Central carbon and energy metabolites in human small airway epithelial cells at the start of metapneumovirus infection

Primary human small airway epithelial cells were grown to near confluence, moved to basal medium without growth factors for three hours, and then infected with human metapneumovirus at a multiplicity of infection of 3. This sample was taken at 0 hours, immediately after infection, so it essentially represents uninfected baseline metabolism. Human metapneumovirus is an RNA virus of the pneumovirus family and a common cause of respiratory tract infection.

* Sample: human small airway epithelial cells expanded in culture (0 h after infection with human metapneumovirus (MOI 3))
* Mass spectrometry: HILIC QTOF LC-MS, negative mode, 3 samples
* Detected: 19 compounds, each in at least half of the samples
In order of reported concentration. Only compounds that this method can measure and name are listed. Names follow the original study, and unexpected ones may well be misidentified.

ATP; AMP; ADP; Fructose 1,6-bisphosphate; Malic acid; Citric acid or Isocitric acid; NAD+; Hexose phosphate; Erythrose 4-phosphate; NADPH; Pentose phosphate; Sedoheptulose 7-phosphate; 6-Phosphogluconic acid; 2-Phosphoglyceric acid or 3-Phosphoglyceric acid; Phosphoenolpyruvic acid; NADP+; NADH; Acetyl-CoA; FAD.

The panel is a small targeted set of glycolytic, pentose phosphate, TCA cycle and redox cofactor metabolites, and ATP stands far above the rest, as expected for actively respiring cells. Fructose 1,6-bisphosphate and malate rank high among the pathway intermediates.